Title: Gnb3 Guanine nucleotide-binding protein G(I)/G(S)/G(T) subunit beta-3 in Mus musculus

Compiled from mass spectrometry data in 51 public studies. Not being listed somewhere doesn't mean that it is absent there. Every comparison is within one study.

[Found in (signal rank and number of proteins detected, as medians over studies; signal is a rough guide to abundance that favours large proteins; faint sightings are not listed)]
• cone photoreceptors  #36 of 1100 (1 study)
• retina  #340 of 3000 (16 studies, middle half 210 to 550)
• neural retina  #510 of 6200 (2 studies, 450 to 570)
• cardiac outflow tract  #1700 of 6200 (1 study)
• tendon  #1300 of 2300 (1 study)
• left ventricle  #2100 of 4700 (4 studies, 1600 to 3100)
• frontal cortex  #2200 of 4000 (2 studies, 910 to 3400)
• cardiomyocytes  #2800 of 5800 (2 studies, 2700 to 2900)
• heart  #2600 of 4900 (4 studies, 2500 to 2900)
• cortical GFP-negative cells  #2200 of 3200 (1 study)
• C2C12 cells  #3400 of 7200 (1 study)
• striatum  #3500 of 7200 (4 studies, 150 to 6000)
• right ventricle  #2900 of 4800 (2 studies, 2700 to 3100)
• heart left ventricle  #3100 of 4700 (2 studies, 2900 to 3300)
• kidney  #3400 of 5100 (2 studies, 2400 to 4500)
• pelvis  #3900 of 6100 (1 study)

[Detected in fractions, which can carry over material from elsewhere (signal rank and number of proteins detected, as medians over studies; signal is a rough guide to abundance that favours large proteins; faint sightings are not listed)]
• striatum, synaptosomes  #99 of 7800 (1 study)
• retina, membranes  #190 of 4200 (1 study)
• retina photoreceptor segments, photoreceptor segments  #200 of 3000 (1 study)
• TKE2 cells, extracellular vesicles  #280 of 1200 (1 study)
• retina outer nuclear layer, outer nuclear layer  #750 of 3200 (1 study)
• bone marrow, membranes  #2300 of 8500 (1 study)

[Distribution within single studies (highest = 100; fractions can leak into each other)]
• cone photoreceptors 100, retina 10, rod photoreceptors 4

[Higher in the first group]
• left ventricle of old female C57BL/6JArc mice | polypharmacy vs control, old females | 2.3-fold (n=5)
• left ventricle of old male C57BL/6JArc mice | polypharmacy vs control, old males | 1.7-fold (n=7)

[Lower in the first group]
• heart tissue of mice | heterozygous Chchd10 mutant knock-in vs wild type | 1.8-fold (n=4)
• hearts of mice | AAV wild-type Rbm20 vs PBS, in wild-type mice | 1.3-fold (n=4)
• left ventricle of adult mice | high-fat diet and L-NAME vs standard chow diet | 2-fold (n=5)
• left ventricle of adult mice | high-fat diet, L-NAME and chronic hypoxia vs standard chow diet | 2.1-fold (n=5)

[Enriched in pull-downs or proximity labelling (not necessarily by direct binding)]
• Cplx4 peptide affinity purifications from detergent extracts of adult mouse retina | wild-type Cplx4 peptide pull-down vs SNARE-binding-deficient mutant Cplx4 peptide pull-down | 2.5-fold (n=6, technical repeats)

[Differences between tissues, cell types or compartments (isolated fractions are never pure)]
• Mus musculus | cerebellum vs frontal cortex | 3.8-fold lower (n=8)
• Mus musculus | cTECs vs mTECs | 2.9-fold lower (n=3)
• Mus musculus | dorsal spinal cord vs dorsal root ganglia | quantified only in Spinal cord (n=6)
• Mus musculus | Lgr5-high cells vs Lgr5-low cells | 6.5-fold higher (n=12)
• Mus musculus | outer nuclear layer vs photoreceptor segments, in control mice | 5-fold lower (n=6)